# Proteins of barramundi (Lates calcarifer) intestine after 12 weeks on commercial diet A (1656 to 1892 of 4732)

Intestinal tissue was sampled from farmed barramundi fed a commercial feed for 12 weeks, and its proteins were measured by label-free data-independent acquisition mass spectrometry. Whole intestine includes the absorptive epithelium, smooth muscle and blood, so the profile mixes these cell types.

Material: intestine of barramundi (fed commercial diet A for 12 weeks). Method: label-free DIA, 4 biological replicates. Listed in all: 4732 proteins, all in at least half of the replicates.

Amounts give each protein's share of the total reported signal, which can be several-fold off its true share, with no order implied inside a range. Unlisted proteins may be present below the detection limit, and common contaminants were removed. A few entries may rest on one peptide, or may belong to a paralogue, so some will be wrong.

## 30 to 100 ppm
A0A4W6BIQ4, Ig-like domain-containing protein
A0A4W6BPR6, Fibronectin type-III domain-containing protein
A0A4W6BR90, ATP synthase, H+ transporting, mitochondrial F0 complex, subunit g
A0A4W6BS73, AIG1-type G domain-containing protein
A0A4W6C3X6, Beta-carotene oxygenase 1, like
A0A4W6C6U3, Serpin domain-containing protein
A0A4W6C7H3, Zgc:158846
A0A4W6CC43, non-specific serine/threonine protein kinase (EC 2.7.11.1)
A0A4W6CF01, Ig-like domain-containing protein
A0A4W6CKL7, Ig-like domain-containing protein
A0A4W6CKU7, Selenoprotein J
A0A4W6CP70, UDP-glucuronosyltransferase (EC 2.4.1.17)
A0A4W6CXQ4, Coiled-coil-helix-coiled-coil-helix domain containing 6a
A0A4W6D1F3, Rho GTPase-activating protein 15 (ArhGAP15) (Rho-type GTPase-activating protein 15)
A0A4W6D2S5, AIG1-type G domain-containing protein
A0A4W6D541, Interferon-induced GTP-binding protein Mx (Interferon-inducible Mx protein)
A0A4W6D5B5, Eukaryotic peptide chain release factor GTP-binding subunit (ERF2) (Polypeptide release factor 3) (Translation release factor 3)
A0A4W6D9Q2, V-rel avian reticuloendotheliosis viral oncogene homolog A
A0A4W6DDQ6, Cytochrome P450, family 2, subfamily X, polypeptide 9
A0A4W6DFB7, Dehydrogenase/reductase (SDR family) member 13a, tandem duplicate 1
A0A4W6DGE9, Cytochrome P450, family 4, subfamily T, polypeptide 8
A0A4W6DGV9, Serine peptidase inhibitor, Kunitz type 1 a
A0A4W6DM00, H15 domain-containing protein
A0A4W6DM07, GH18 domain-containing protein
A0A4W6DU66, Filamin A
A0A4W6DWH1, Ig-like domain-containing protein
A0A4W6DWJ8, AIG1-type G domain-containing protein
A0A4W6DXQ6, Plectin a
A0A4W6DY83, Uncharacterized protein
A0A4W6E068, Deleted in malignant brain tumors 1 protein-like
A0A4W6E1P3, Interferon induced protein 44c2
A0A4W6E2E8, Sulfotransferase (EC 2.8.2.-)
A0A4W6E333, Cullin 7
A0A4W6E6U1, Carnitine O-acetyltransferase b
A0A4W6E991, E2 ubiquitin-conjugating enzyme (EC 2.3.2.23)
A0A4W6EA68, GH18 domain-containing protein
A0A4W6EJA1, G domain-containing protein
A0A4W6ELY8, Signal transducer and activator of transcription
A0A4W6EMH9, Ig-like domain-containing protein
A0A4W6ERB6, Ig-like domain-containing protein
A0A4W6EZI4, UBA domain-containing protein
A0A4W6F4G1, Nucleophosmin 1a
A0A4W6FDR8, Inter-alpha-trypsin inhibitor heavy chain 3
A0A4W6FJR2, Galectin
A0A4W6FLN9, Fibronectin type-III domain-containing protein
A0A4W6FSF6, Uncharacterized protein
A0A4W6FY10, Si:dkey-10o6.2
A0A4W6G5C1, Cadherin-1 (Epithelial cadherin)
A0A4W6G6B3, VWFA domain-containing protein
A0A4W6G7H0, Tubulin polymerization promoting protein
A0A977SLW7, MHC class I antigen
ABCB7, Iron-sulfur clusters transporter ABCB7, mitochondrial (ATP-binding cassette sub-family B member 7, mitochondrial)
ACMSD, 2-amino-3-carboxymuconate-6-semialdehyde decarboxylase (EC 4.1.1.45) (Picolinate carboxylase)
ACP2, Lysosomal acid phosphatase (EC 3.1.3.2)
adam10a, Disintegrin and metalloproteinase domain-containing protein 10 (EC 3.4.24.81) (Kuzbanian protein homolog)
AGXT, Alanine--glyoxylate aminotransferase (AGT) (SPT) (EC 2.6.1.44) (EC 2.6.1.51) (Serine--pyruvate aminotransferase)
AP1G1, AP-1 complex subunit gamma
APEX1, exodeoxyribonuclease III (EC 3.1.11.2) (APEX nuclease) (Apurinic-apyrimidinic endonuclease 1)
ARHGAP4, Rho GTPase activating protein 4
arhgef1, Rho guanine nucleotide exchange factor (GEF) 1b
ATAD3A, ATPase family AAA domain containing 3A
ATG3, Ubiquitin-like-conjugating enzyme ATG3 (Autophagy-related protein 3)
AUH, AU RNA binding protein/enoyl-CoA hydratase
AVIL, Advillin
BTK, Tyrosine-protein kinase (EC 2.7.10.2)
C8B, Complement component C8 beta chain (Complement component 8 subunit beta)
CANT1, Calcium activated nucleotidase 1a
CAP2, Adenylyl cyclase-associated protein
cd9a, Tetraspanin
clic2, Chloride intracellular channel protein
CLRN3, Clarin 3
CLTA, Clathrin light chain
cmtm7, CKLF-like MARVEL transmembrane domain containing 7
CNOT6, poly(A)-specific ribonuclease (EC 3.1.13.4)
cnp, 2',3'-cyclic-nucleotide 3'-phosphodiesterase (EC 3.1.4.37)
COMTD1, Catechol-O-methyltransferase domain containing 1
COPS4, COP9 signalosome complex subunit 4
COQ7, 5-demethoxyubiquinone hydroxylase, mitochondrial (DMQ hydroxylase) (EC 1.14.99.60) (Timing protein clk-1 homolog) (Ubiquinone biosynthesis monooxygenase COQ7)
CORO2A, Coronin
CSDE1, Cold shock domain containing E1, RNA-binding
ctbp1, C-terminal binding protein 1
CUTA, CutA divalent cation tolerance homolog
CYGB, superoxide dismutase (EC 1.15.1.1) (Nitrite reductase CYGB) (Pseudoperoxidase CYGB) (Superoxide dismutase CYGB)
CYP4V2, Cytochrome P450, family 4, subfamily V, member 2a
CYTB, Cytochrome b
DAP3, Small ribosomal subunit protein mS29
DBI, Diazepam binding inhibitor, acyl-CoA binding protein
DDX19A, RNA helicase (EC 3.6.4.13)
DENND4C, DENN domain containing 4C
DHCR7, 7-dehydrocholesterol reductase (7-DHC) (EC 1.3.1.21) (Sterol Delta(7)-reductase)
dhrs4, Dehydrogenase/reductase (SDR family) member 4
DHX35, RNA helicase (EC 3.6.4.13)
DIAPH1, Diaphanous related formin 1
DMXL1, Dmx like 1
DNM2, Interferon-induced GTP-binding protein Mx (EC 3.6.5.5) (Interferon-inducible Mx protein)
DOCK2, Dedicator of cytokinesis 2
DRG1, Developmentally regulated GTP binding protein 1
eef1da, Elongation factor 1-delta
EIF2B3, Translation initiation factor eIF2B subunit gamma (eIF2B GDP-GTP exchange factor subunit gamma)
EIF4H, Eukaryotic translation initiation factor 4H
EIF6, Eukaryotic translation initiation factor 6 (eIF-6)
elavl1a, ELAV-like protein
EMC10, ER membrane protein complex subunit 10
EPB41L2, FERM domain-containing protein
epdl1, Ependymin-like 1
ERO1B, Endoplasmic reticulum oxidoreductase 1 beta
ERP44, Endoplasmic reticulum protein 44
ESYT1, Extended synaptotagmin 1
FAM151A, Protein FAM151A
FKBP10, peptidylprolyl isomerase (EC 5.2.1.8)
fkbp1ab, peptidylprolyl isomerase (EC 5.2.1.8)
FMNL1, Formin like 1
FRK, Tyrosine-protein kinase (EC 2.7.10.2)
FXN, Frataxin, mitochondrial (EC 1.16.3.1)
GBE1, 1,4-alpha-glucan branching enzyme (EC 2.4.1.18)
gk, glycerol kinase (EC 2.7.1.30) (ATP:glycerol 3-phosphotransferase)
GLOD5, Glyoxalase domain-containing protein 5
GMFB, Glia maturation factor
GMPPB, mannose-1-phosphate guanylyltransferase (EC 2.7.7.13)
GNE, Glucosamine (UDP-N-acetyl)-2-epimerase/N-acetylmannosamine kinase
GSK3A, [tau protein] kinase (EC 2.7.11.26)
GSR, glutathione-disulfide reductase (EC 1.8.1.7)
H6PD, Hexose-6-phosphate dehydrogenase/glucose 1-dehydrogenase
HDGFL3, HDGF like 3
HEPH, Hephaestin
HP1BP3, Heterochromatin protein 1-binding protein 3
HSPA2, Heat shock cognate 70-kd protein, tandem duplicate 2
IDH3B, Isocitrate dehydrogenase
ifi30a, Gamma-interferon-inducible lysosomal thiol reductase (EC 1.8.-.-) (Gamma-interferon-inducible protein IP-30)
IPO7, Importin 7
ITIH2, Inter-alpha-trypsin inhibitor heavy chain 2
IVD, Isovaleryl-CoA dehydrogenase, mitochondrial (EC 1.3.8.1) (EC 1.3.8.4) (Butyryl-CoA dehydrogenase)
KIAA2013, Si:dkeyp-104h9.5
KTN1, Kinectin 1
LANCL1, Glutathione S-transferase LANCL1 (EC 2.5.1.18) (LanC-like protein 1)
LMAN1, Lectin, mannose-binding, 1
LOC108877715, NAD(P)-binding domain-containing protein
LOC108879032, Flavin-containing monooxygenase (EC 1.-.-.-)
LOC108879067, Cytochrome P450, family 2, subfamily P, polypeptide 6
LOC108879956, Serpin B6
LOC108882394, AIG1-type G domain-containing protein
LOC108883167, Protein S100 (S100 calcium-binding protein)
LOC108889624, Extracellular matrix protein 1b
LOC108892168, Pentraxin family member
LOC108892900, Radixin
LOC108896255, Cytochrome P450, family 3, subfamily C, polypeptide 4
LPP, LIM domain containing preferred translocation partner in lipoma
LSM5, U6 snRNA-associated Sm-like protein LSm5
lxn, Latexin
MAN2B1, Alpha-mannosidase (EC 3.2.1.-)
MCUB, Calcium uniporter regulatory subunit MCUb
MIEN1, Selenoprotein W, 2b
MOB4, MOB-like protein phocein (Mob1 homolog 3) (Mps one binder kinase activator-like 3) (Preimplantation protein 3)
MTM1, Myotubularin (EC 3.1.3.64) (EC 3.1.3.95) (Phosphatidylinositol-3,5-bisphosphate 3-phosphatase) (Phosphatidylinositol-3-phosphate phosphatase)
MYO1G, Myosin IG
MYO5B, Myosin VB
NDUFA12, NADH dehydrogenase [ubiquinone] 1 alpha subcomplex subunit 12
NDUFA13, NADH dehydrogenase [ubiquinone] 1 alpha subcomplex subunit 13
NDUFAB1, Acyl carrier protein
NDUFS5, NADH dehydrogenase [ubiquinone] iron-sulfur protein 5 (Complex I-15 kDa) (NADH-ubiquinone oxidoreductase 15 kDa subunit)
NEDD4, E3 ubiquitin-protein ligase (EC 2.3.2.26)
NEGR1, Neuronal growth regulator 1
nmi, NID domain-containing protein
NUP210, Nucleoporin 210
NUP54, Nucleoporin 54
NUP88, Nucleoporin 88
OSBPL9, Oxysterol-binding protein
PAK2, non-specific serine/threonine protein kinase (EC 2.7.11.1)
PANK4, 4'-phosphopantetheine phosphatase (Inactive pantothenic acid kinase 4)
PDS5A, PDS5 cohesin associated factor A
PEF1, Peflin (PEF protein with a long N-terminal hydrophobic domain) (Penta-EF hand domain-containing protein 1)
PFDN5, Prefoldin 5
PICALM, Phosphatidylinositol binding clathrin assembly protein a
PKP3, Plakophilin 3a
PLEKHF2, Pleckstrin homology domain containing, family F (with FYVE domain) member 2
PLS3, Plastin-3 (T-plastin)
PPCS, Phosphopantothenoylcysteine synthetase
ppp1r7, Protein phosphatase 1, regulatory (inhibitor) subunit 7
PPP2CA, Serine/threonine-protein phosphatase (EC 3.1.3.16)
PPP6C, Serine/threonine-protein phosphatase (EC 3.1.3.16)
PPT1, Palmitoyl-protein thioesterase 1 (EC 3.1.2.22) (Palmitoyl-protein hydrolase 1)
PRKAG1, 5'-AMP-activated protein kinase subunit gamma-1
PROC, Vitamin K-dependent protein C (EC 3.4.21.69) (Anticoagulant protein C) (Autoprothrombin IIA) (Blood coagulation factor XIV)
PRPSAP2, Phosphoribosyl pyrophosphate synthase-associated protein 2
PTGES3, Prostaglandin E synthase 3 (EC 5.3.99.3) (Cytosolic prostaglandin E2 synthase)
ptpn1, Tyrosine-protein phosphatase non-receptor type (EC 3.1.3.48)
PURB, Purine rich element binding protein B
RAB21, Ras-related protein Rab-21
RASA1, RAS p21 protein activator 1
RER1, Protein RER1
RETSAT, All-trans-retinol 13,14-reductase (EC 1.3.99.23)
RPS6KA3, Ribosomal protein S6 kinase, polypeptide 3b
rtp3, Receptor-transporting protein 3
SAE1, SUMO-activating enzyme subunit 1 (Ubiquitin-like 1-activating enzyme E1A)
SAMM50, Sorting and assembly machinery component 50 homolog, like
SART3, Spliceosome associated factor 3, U4/U6 recycling protein
SCFD1, Sec1 family domain containing 1
SEC31A, Protein transport protein Sec31A (SEC31-like protein 1) (SEC31-related protein A)
SEH1L, SEH1-like (S. cerevisiae)
SERPIND1, Serpin peptidase inhibitor, clade D (heparin cofactor), member 1
si:dkey-51e6.1, Si:dkey-51e6.1
si:dkey-91i10.3, Cytochrome P450 family 27 subfamily A member 3
SLC26A3, Chloride anion exchanger (Solute carrier family 26 member 3)
SOS1, Son of sevenless homolog 1 (Drosophila)
SPTLC1, Serine palmitoyltransferase 1 (EC 2.3.1.50) (Long chain base biosynthesis protein 1) (Serine-palmitoyl-CoA transferase 1)
SRP72, Signal recognition particle subunit SRP72
SRSF1, Serine and arginine rich splicing factor 1a
ST13, ST13 Hsp70 interacting protein
sugct, Succinyl-CoA:glutarate-CoA transferase
sult2st3, Sulfotransferase (EC 2.8.2.-)
SURF4, Surfeit locus protein 4
SYK, Tyrosine-protein kinase (EC 2.7.10.2)
TBCB, Tubulin folding cofactor B
TECR, very-long-chain enoyl-CoA reductase (EC 1.3.1.93)
TIMM13, Mitochondrial import inner membrane translocase subunit
TJP1, Tight junction protein 1
TM7SF2, Transmembrane 7 superfamily member 2
TMEM33, Transmembrane protein 33
TNS1, Tensin 1
tomm34, Translocase of outer mitochondrial membrane 34
TPM1, Tropomyosin 1
TREH, Trehalase (EC 3.2.1.28) (Alpha-trehalose glucohydrolase)
TSFM, Elongation factor Ts, mitochondrial (EF-Ts) (EF-TsMt)
TXN2, Thioredoxin 2
UBE2D3, Ubiquitin-conjugating enzyme E2D 3
ube2v1, Ubiquitin-conjugating enzyme E2 variant 1
UCP1, Mitochondrial brown fat uncoupling protein 1 (Solute carrier family 25 member 7) (Thermogenin)
UPF1, UPF1 RNA helicase and ATPase
UQCRQ, Cytochrome b-c1 complex subunit 8 (Complex III subunit 8)
USP11, ubiquitinyl hydrolase 1 (EC 3.4.19.12)
USP39, ubiquitinyl hydrolase 1 (EC 3.4.19.12)
VAV1, Vav guanine nucleotide exchange factor 1
VPS13A, Vacuolar protein sorting 13 homolog A
VPS26A, VPS26, retromer complex component A
VPS35L, VPS35 endosomal protein-sorting factor-like
WASF2, Wiskott-Aldrich syndrome protein family member (WASP family protein member)
XAB2, XPA binding protein 2